== Arabidopsis thaliana Blue copper protein (BCB) [Q07488] ==

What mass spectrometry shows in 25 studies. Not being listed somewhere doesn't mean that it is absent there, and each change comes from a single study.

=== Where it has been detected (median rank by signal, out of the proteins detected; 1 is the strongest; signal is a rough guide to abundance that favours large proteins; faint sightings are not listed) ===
  leaf trichomes [#13 of 940 (1 study)]
  mature pollen [#600 of 3700 (1 study)]
  leaf [#810 of 2800 (5 studies, 610 to 2700)]
  leaf epidermis (Arabidopsis thaliana with Fusarium graminearum) [#1000 of 3600 (1 study)]
  leaf epidermis [#1300 of 3700 (1 study)]
  cultured cells [#2100 of 5100 (2 studies, 2100 to 2200)]
  seed [#3700 of 7800 (1 study)]
  shoot [#3300 of 6100 (2 studies, 3000 to 3600)]
  whole plant [#3000 of 4800 (4 studies, 1100 to 3600)]
  seedling [#3400 of 6000 (4 studies, 2400 to 4700)]

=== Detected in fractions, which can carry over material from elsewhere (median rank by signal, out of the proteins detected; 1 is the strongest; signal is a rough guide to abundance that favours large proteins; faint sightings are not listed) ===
  seedling-fungus co-culture, culture medium (Arabidopsis thaliana with Trichoderma harzianum) [#10 of 560 (1 study)]
  leaf, apoplastic fluid [#100 of 1300 (1 study)]
  cultured cells, clathrin-coated vesicles [#170 of 3400 (1 study)]
  leaf apoplast, apoplastic fluid (Arabidopsis thaliana with Albugo candida) [#280 of 2000 (1 study)]
  leaf apoplast, apoplastic fluid (Arabidopsis thaliana with Albugo laibachii) [#440 of 2000 (1 study)]

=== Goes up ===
  phosphate vs phosphate-starved, in Arabidopsis thaliana suspension cell cultures: 2.5-fold (n=4)
  phosphite vs phosphate-starved, in Arabidopsis thaliana suspension cell cultures: 1.8-fold (n=4)
  amiNAA10 knockdown vs wild type, in leaves of Arabidopsis thaliana: 5.9-fold (n=3)
  pNHP2 line vs wild type, in leaves of 28-day-old Arabidopsis thaliana plants: quantified only in pNHP2 (n=3)
  gnat7 knockout vs wild type, in rosette leaves of 7-week-old Arabidopsis thaliana Col-0 plants grown in short days: 1.9-fold (n=4)
  Albugo candida Nc2 infection (10 days) vs uninfected, in apoplastic fluid from leaves of Arabidopsis thaliana: 11-fold (n=3)
  snap33-1 mutant vs wild type, in 12-day-old Arabidopsis thaliana seedlings: 20-fold (n=3)
  carbon starvation vs control with carbon, in Arabidopsis thaliana Col-0 plants: 50-fold (n=4)
  carbon starvation vs control with carbon, in atg5 knockout, in Arabidopsis thaliana plants: 200-fold (n=4)
  nitrogen starvation vs control with nitrogen, in atg5 knockout, in Arabidopsis thaliana plants: 2.4-fold (n=4)
  carbon starvation vs control with carbon, in atg7 knockout, in Arabidopsis thaliana plants: 29-fold (n=4); this study has 3 more such comparisons